Triple CRISPRi of PP_0813, PP_0814 and PP_1769 in isoprenol-producing Pseudomonas putida KT2440

PP_0813 and PP_0814 encode the CyoB and CyoC subunits of cytochrome bo3 ubiquinol oxidase. Here they were repressed by CRISPR interference together with PP_1769 in a Pseudomonas putida KT2440 strain built to produce isoprenol. Proteomes were measured by label-free mass spectrometry and compared with the control strain.

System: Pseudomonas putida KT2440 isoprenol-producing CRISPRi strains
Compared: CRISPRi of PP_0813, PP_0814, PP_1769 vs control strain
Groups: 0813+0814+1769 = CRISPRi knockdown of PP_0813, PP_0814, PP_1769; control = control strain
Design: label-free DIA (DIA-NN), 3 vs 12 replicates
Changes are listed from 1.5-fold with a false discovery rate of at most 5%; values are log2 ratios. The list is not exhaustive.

Of 1593 proteins tested, 61 were higher and 59 lower in “0813+0814+1769” than in “control”.

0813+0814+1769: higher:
Sarcosine oxidase, putative (PP_3775) | +5.0, 3/3 agree
Putrescine ABC transporter, permease protein (potI) | +4.8, 2/2 agree
Pyrroline-5-carboxylate reductase (proC-1) | +3.7, 3/3 agree
Conserved domain protein (PP_3784) | +3.6, 3/3 agree
Ferric siderophore transport system, periplasmic binding protein TonB (tonB) | +2.9, 3/3 agree
Outer membrane protein OprG (oprG) | +2.8, 3/3 agree
Uncharacterized protein (PP_5391) | +2.6, 3/3 agree
Protein OrfX2/OrfX3/P47 domain-containing protein (PP_2006) | +2.6, 3/3 agree
Multidrug efflux MFS membrane fusion protein (emrA) | +2.4, 3/3 agree
Cytochrome c oxidase, cbb3-type, subunit II (ccoO-1) | +2.4, 3/3 agree
Helicase HerA central domain-containing protein (PP_4448) | +2.3, 3/3 agree
NAD(P) transhydrogenase subunit beta (pntB) | +2.2, 3/3 agree
Uncharacterized protein (PP_3699) | +2.1, 3/3 agree
Multidrug efflux MFS membrane fusion protein, putative (PP_1272) | +2.1, 3/3 agree
Quinate dehydrogenase (Pyrroloquinoline-quinone), putative (PP_3569) | +2.1, 3/3 agree
Uncharacterized protein (PP_3705) | +2.0, 3/3 agree
Phosphonoacetaldehyde hydrolase (phnX) | +2.0, 3/3 agree
ATP-binding protein (PP_3988) | +1.9, 3/3 agree
Mannose-6-phosphate isomerase, putative (PP_4860) | +1.9, 2/2 agree
Imelysin-like domain-containing protein (PP_0913) | +1.9, 3/3 agree
Aldolase/synthase, putative (PP_1791) | +1.8, 3/3 agree
Rhs-related protein (PP_3108) | +1.8, 3/3 agree
O-acetylhomoserine sulfhydrylase (metY) | +1.7, 3/3 agree
Ribokinase (rbsK) | +1.7, 2/2 agree
Rieske 2Fe-2S family protein (PP_3212) | +1.7, 3/3 agree
Ferric siderophore transport system protein ExbB (exbB) | +1.7, 3/3 agree
Sensor histidine kinase/response regulator (PP_3761) | +1.6, 3/3 agree
DUF6602 domain-containing protein (PP_3707) | +1.6, 3/3 agree
Membrane protein, putative (PP_4652) | +1.6, 3/3 agree
Glucose-1-phosphate thymidylyltransferase (rmlA) | +1.6, 3/3 agree
PepSY domain-containing protein (PP_2345) | +1.5, 3/3 agree
DUF945 domain-containing protein (PP_1230) | +1.5, 3/3 agree
Acyl-CoA dehydrogenase family protein (PP_2793) | +1.5, 3/3 agree
DUF1329 domain-containing protein (PP_0766) | +1.4, 3/3 agree
Uncharacterized protein (PP_3904) | +1.3, 3/3 agree
Carbamate kinase (arcC) | +1.3, 3/3 agree
DUF1795 domain-containing protein (PP_3107) | +1.2, 2/2 agree
Iron ABC transporter, periplasmic iron-binding protein, putative (PP_4881) | +1.2, 3/3 agree
Probable efflux pump periplasmic linker TtgA (ttgA) | +1.1, 3/3 agree
Type VI secretion system effector, Hcp1 family (PP_3089) | +1.1, 3/3 agree
Ornithine carbamoyltransferase, catabolic (arcB) | +1.1, 3/3 agree
Phenazine biosynthesis protein, PhzF family (PP_4315) | +1.0, 3/3 agree
Tim44-like domain-containing protein (PP_5353) | +1.0, 3/3 agree
Outer membrane efflux protein (PP_4923) | +1.0, 3/3 agree
Aldehyde dehydrogenase family protein (PP_0545) | +1.0, 3/3 agree
Cold-shock protein CspD (cspD) | +0.9, 3/3 agree
Arginine deiminase (arcA) | +0.9, 3/3 agree
Imelysin-like domain-containing protein (PP_0909) | +0.9, 3/3 agree
Ubiquinol-cytochrome c reductase iron-sulfur subunit (petA) | +0.9, 3/3 agree
Heat-shock protein IbpA (ibpA) | +0.8, 3/3 agree
2,3,4,5-tetrahydropyridine-2,6-dicarboxylate N-succinyltransferase (dapD) | +0.8, 3/3 agree
Gentamicin 3-N-acetyltransferase (aacC1) | +0.8, 3/3 agree
Cytochrome c5 (PP_5267) | +0.8, 3/3 agree
Anthranilate synthase, component I (trpE) | +0.8, 3/3 agree
Co-chaperonin GroES (groES) | +0.7, 3/3 agree
Dienelactone hydrolase family protein (PP_4178) | +0.7, 3/3 agree
Endoribonuclease (PP_5303) | +0.7, 3/3 agree
Indole-3-glycerol phosphate synthase (trpC) | +0.7, 3/3 agree
Bifunctional protein GlmU (glmU) | +0.7, 3/3 agree
Agglutination protein (tolC) | +0.6, 3/3 agree
DUF4197 domain-containing protein (PP_1518) | +0.6, 3/3 agree

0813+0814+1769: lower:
Aldehyde dehydrogenase family protein (PP_2680) | -6.1, 3/3 agree
Prolyl oligopeptidase family protein (PP_0375) | -3.9, 2/2 agree
Cytochrome o ubiquinol oxidase, subunit II (cyoA) | -3.8, 2/2 agree
Alkyl hydroperoxide reductase AhpD (PP_2422) | -3.6, 2/2 agree
Coenzyme PQQ synthesis protein B (pqqB) | -3.4, 3/3 agree
Pyrroloquinoline-quinone synthase (pqqC) | -2.8, 3/3 agree
Isocitrate lyase (aceA) | -2.8, 3/3 agree
Cytochrome o ubiquinol oxidase, subunit I (cyoB) | -2.6, 3/3 agree
Transcriptional regulatory protein PhoP (phoP) | -2.4, 3/3 agree
Hydrolase, isochorismatase family (PP_2233) | -2.2, 3/3 agree
DUF2059 domain-containing protein (PP_5160) | -2.1, 3/3 agree
Bacterial virulence domain-containing protein (PP_1201) | -2.1, 3/3 agree
Penicillin-binding protein 1B (mrcB) | -2.0, 3/3 agree
Glutamine synthetase, putative (PP_5183) | -1.9, 3/3 agree
Glucans biosynthesis glucosyltransferase H (opgH) | -1.9, 3/3 agree
Glycine cleavage system H protein 1 (gcvH1) | -1.8, 3/3 agree
C4-type zinc finger protein, DksA/TraR family (PP_2220) | -1.8, 3/3 agree
Alpha-1,4 glucan phosphorylase (glgP) | -1.7, 3/3 agree
Histidine kinase (phoQ) | -1.7, 3/3 agree
ABC-type transport auxiliary lipoprotein component domain-containing protein (PP_4911) | -1.7, 3/3 agree
DNA-binding response regulator (PP_2907) | -1.6, 3/3 agree
UPF0337 protein PP_2059 (PP_2059) | -1.5, 3/3 agree
Large ribosomal subunit protein uL16 (rplP) | -1.5, 3/3 agree
OmpA family protein (PP_1502) | -1.4, 3/3 agree
Malate synthase G (glcB) | -1.4, 3/3 agree
Epimerase KguE, putative (PP_3379) | -1.4, 3/3 agree
Bacterioferritin, putative (PP_4856) | -1.4, 3/3 agree
DUF2076 domain-containing protein (PP_4770) | -1.2, 3/3 agree
Acetyltransferase, GNAT family (PP_0541) | -1.2, 3/3 agree
Acetolactate synthase, small subunit (ilvN) | -1.1, 2/2 agree
Small ribosomal subunit protein uS9 (rpsI) | -1.1, 3/3 agree
Glycerol kinase (glpK) | -1.1, 3/3 agree
tRNA/tmRNA (uracil-C(5))-methyltransferase (trmA) | -1.0, 3/3 agree
Regulator of flagellation (PP_0837) | -1.0, 3/3 agree
Large ribosomal subunit protein bL20 (rplT) | -1.0, 3/3 agree
Alginate biosynthesis negative regulator, serine protease AlgY (algY) | -1.0, 3/3 agree
Glutamate synthase, large subunit (gltB) | -0.9, 3/3 agree
Acetolactate synthase (ilvB) | -0.9, 3/3 agree
DUF1654 domain-containing protein (PP_3901) | -0.9, 3/3 agree
Methyl-accepting chemotaxis transducer (PP_0584) | -0.9, 3/3 agree
UTP--glucose-1-phosphate uridylyltransferase (galU) | -0.9, 3/3 agree
Transcriptional regulator, GntR family (PP_4277) | -0.9, 3/3 agree
Oxaloacetate decarboxylase, alpha subunit (oadA) | -0.8, 3/3 agree
Adenylosuccinate synthetase (purA) | -0.8, 3/3 agree
Small ribosomal subunit protein uS4 (rpsD) | -0.8, 3/3 agree
Inorganic pyrophosphatase (ppa) | -0.8, 3/3 agree
Large ribosomal subunit protein bL12 (rplL) | -0.8, 3/3 agree
NADH-quinone oxidoreductase subunit G (nuoG) | -0.8, 3/3 agree
Carbonic anhydrase (cynT) | -0.7, 3/3 agree
Small ribosomal subunit protein bS20 (rpsT) | -0.7, 3/3 agree
Large ribosomal subunit protein bL28 (rpmB) | -0.7, 3/3 agree
Histidine--tRNA ligase (hisS) | -0.7, 3/3 agree
Porin B (oprB-1) | -0.7, 3/3 agree
Large ribosomal subunit protein uL5 (rplE) | -0.7, 3/3 agree
2-ketogluconate kinase (kguK) | -0.7, 3/3 agree
Small ribosomal subunit protein uS13 (rpsM) | -0.6, 3/3 agree
Fatty acid oxidation complex subunit alpha (fadB) | -0.6, 3/3 agree
Ribosome hibernation promoting factor (hpf) | -0.6, 3/3 agree
Extragenic suppressor protein SuhB (suhB) | -0.6, 3/3 agree

CyoA and CyoB are strongly reduced, while the cbb3 oxidase subunit CcoO-1 and the TonB–ExbB siderophore uptake machinery increase. PQQ synthesis proteins, isocitrate lyase and malate synthase G fall. The PhoP–PhoQ two-component system also falls.